CRPPA, D-ribitol-5-phosphate cytidylyltransferase, Sus scrofa

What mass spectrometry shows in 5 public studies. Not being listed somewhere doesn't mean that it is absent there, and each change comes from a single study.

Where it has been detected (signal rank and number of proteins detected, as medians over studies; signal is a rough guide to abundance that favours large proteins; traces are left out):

* longissimus dorsi muscle  no. 1300 of 5100 (1 study)
* pituitary gland  no. 2600 of 6400 (1 study)
* pancreas  no. 3500 of 6500 (2 studies, 3400 to 3600)
* cerebral cortex  no. 3100 of 4600 (1 study)
* caudate nucleus  no. 3300 of 5100 (1 study)